## Med6, Mediator of RNA polymerase II transcription subunit 6 in Mus musculus

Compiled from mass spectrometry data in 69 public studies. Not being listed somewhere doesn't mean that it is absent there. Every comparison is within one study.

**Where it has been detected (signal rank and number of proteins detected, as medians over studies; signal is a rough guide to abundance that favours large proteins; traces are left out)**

bone marrow pro/pre-B cells [no. 2000 of 4200 (1 study)]
posterior presomitic mesoderm [no. 2700 of 7400 (1 study)]
MH22a cells [no. 2700 of 6300 (1 study)]
testis [no. 3200 of 8900 (2 studies, 2300 to 4000)]
round spermatids [no. 3100 of 7000 (1 study)]
primary neurons [no. 3600 of 9200 (1 study)]
B16-F10 cells [no. 3200 of 7400 (1 study)]
embryo head [no. 3200 of 7400 (1 study)]
spermatocytes [no. 3200 of 7000 (1 study)]
bone marrow inflammatory monocytes [no. 3200 of 6700 (1 study)]
anterior presomitic mesoderm [no. 3400 of 7500 (1 study)]
ML-1 cells [no. 3400 of 7000 (1 study)]
somites [no. 3500 of 7500 (1 study)]
forebrain excitatory neurons [no. 2800 of 4700 (1 study)]
spermatogonia [no. 3500 of 7300 (1 study)]
Hoxb8 progenitor cells [no. 2900 of 4800 (1 study)]
gastruloids [no. 3200 of 5500 (1 study)]
glomerulus [no. 2800 of 4000 (1 study)]
embryonic cerebral cortex [no. 3200 of 5300 (1 study)]
activated splenocytes [no. 3200 of 5000 (1 study)]
immortalized bone marrow-derived macrophages [no. 3300 of 5100 (1 study)]
embryonic stem cells [no. 3800 of 6400 (9 studies, middle half 3400 to 4100)]
B cells [no. 3900 of 6800 (2 studies, 3400 to 4400)]
BV-2 cells [no. 4400 of 8100 (1 study)]
blood progenitor cells [no. 4400 of 8300 (1 study)]
cortical neurons [no. 4200 of 7000 (2 studies, 2600 to 5800)]
CD4+ T cells [no. 4200 of 7100 (6 studies, 3100 to 4500)]
spinal cord stem cell cultures [no. 4400 of 7700 (1 study)]
cerebellum [no. 4200 of 6900 (1 study)]
pancreas [no. 4500 of 7900 (1 study)]
hematopoietic progenitor cells [no. 4200 of 6600 (1 study)]
colon epithelium (Mus musculus with Citrobacter rodentium) [no. 4100 of 6300 (1 study)]
embryonic fibroblasts [no. 4700 of 8000 (4 studies, 410 to 5500)]
thymus [no. 4700 of 8000 (1 study)]
Th2 cells [no. 4500 of 7200 (1 study)]
bone marrow-derived macrophages [no. 4700 of 7800 (1 study)]
lymph node T cells [no. 4600 of 7000 (1 study)]
T cells [no. 4800 of 7400 (1 study)]
CD8+ T cells [no. 4800 of 7100 (3 studies, 4400 to 4900)]
intestinal epithelial cells [no. 4900 of 7300 (1 study)]
striatum [no. 5400 of 8800 (1 study)]
microglia [no. 5200 of 8300 (2 studies, 4300 to 6200)]
NIH-3T3 cells [no. 4700 of 6800 (1 study)]
IMG microglial cells [no. 5200 of 8100 (1 study)]
colon epithelial cells [no. 5400 of 7700 (1 study)]
brain [no. 6200 of 9900 (1 study)]

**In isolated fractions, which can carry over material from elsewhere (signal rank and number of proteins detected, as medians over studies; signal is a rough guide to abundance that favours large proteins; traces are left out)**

embryonic stem cells, chromatin [no. 1900 of 7900 (1 study)]

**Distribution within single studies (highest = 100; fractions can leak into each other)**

fractions of neural stem cells: nucleus 100, whole 43, cytosol 30

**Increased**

anti-CD40 + IL-4 (40 h) vs naive, in B cells purified from lymph nodes of adult C57BL/6 mice: 1.6-fold (n=3)
wild-type C. rodentium-attached cells (6 dpi) vs uninfected, in EpCAM+ colonic epithelial cells sorted from distal colon of C57BL/6 mice: 1.3-fold (n=3)
CRM12 C. rodentium-attached cells (6 dpi) vs uninfected, in EpCAM+ colonic epithelial cells sorted from distal colon of C57BL/6 mice: 1.4-fold (n=3)
Hpb infection (day 14) vs naive, in control mice, in duodenum of adult MCPT5WT x ST2f/f littermate control mice: 2.3-fold (n=4)
CYLD-deficient vs wild-type, day 4 of reprogramming, in mouse embryonic fibroblasts and early iPSC colonies during reprogramming with Yamanaka factors: 1.6-fold (n=3)
48 h vs 0 h, in mouse embryonic stem cell-derived gastruloids: quantified only in 48 h (n=3)

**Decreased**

leukemia with heterozygous mutant IL7R vs control pro/pre-B cells, in sorted CD45-intermediate B220-intermediate IgM-negative pro- and pre-B cell precursors from bone marrow of mice: 5.5-fold (n=3)
leukemia with homozygous mutant IL7R vs control pro/pre-B cells, in sorted CD45-intermediate B220-intermediate IgM-negative pro- and pre-B cell precursors from bone marrow of mice: 4.5-fold (n=3)
Lrrc58 siRNA B vs scramble siRNA, in primary hepatocytes isolated from mouse liver, cultured: 1.4-fold (n=5)
Slc33a1 knockout with empty vector vs Slc33a1 cDNA add-back, in Slc33a1 knockout KPK mouse lung cancer cells: 1.4-fold (n=3)
IL-4 vs untreated, in cultured primary mouse mast cells: 1.6-fold (n=4)
IgE and IL-4 vs untreated, in cultured primary mouse mast cells: 3.2-fold (n=4)
IL-4 and IL-33 vs untreated, in cultured primary mouse mast cells: 1.6-fold (n=4)
early diplotene vs late pachytene spermatocytes, in sorted male germ cells from mouse testis: 2-fold (n=3)

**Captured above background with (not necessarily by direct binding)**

biotin-labelled p300 proximity pull-down vs no-biotin control, in streptavidin pull-downs from mouse embryonic stem cells expressing a p300 proximity-labelling fusion: quantified only in Plus biotin (n=6)
biotin-labelled p300 proximity pull-down vs no-biotin control, in streptavidin pull-downs from mouse gastruloids expressing a p300 proximity-labelling fusion: 2.7-fold (n=3)

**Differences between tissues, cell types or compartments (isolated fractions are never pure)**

nucleus vs whole cell input, in mouse neural stem cells: 2.3-fold higher (n=4)
nucleus vs cytosol, in mouse neural stem cells: 3.3-fold higher (n=4)